## Methanococcus maripaludis MMP1569 Conserved hypothetical archaeal protein

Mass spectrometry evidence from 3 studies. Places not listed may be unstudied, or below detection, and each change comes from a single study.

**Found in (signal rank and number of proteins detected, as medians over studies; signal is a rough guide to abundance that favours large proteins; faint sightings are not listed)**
* cultured cells (Methanococcus maripaludis with Desulfovibrio vulgaris)  no. 660 of 3000 (1 study)
* cultured cells  no. 430 of 730 (3 studies, 330 to 520)

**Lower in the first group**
* HR2 coculture sample 300 vs ancestral coculture [syntrophic coculture of Methanococcus maripaludis and Desulfovibrio vulgaris]: 1.5-fold (n=5)
* HR2 coculture sample 1000 vs ancestral coculture [syntrophic coculture of Methanococcus maripaludis and Desulfovibrio vulgaris]: 1.9-fold (n=5)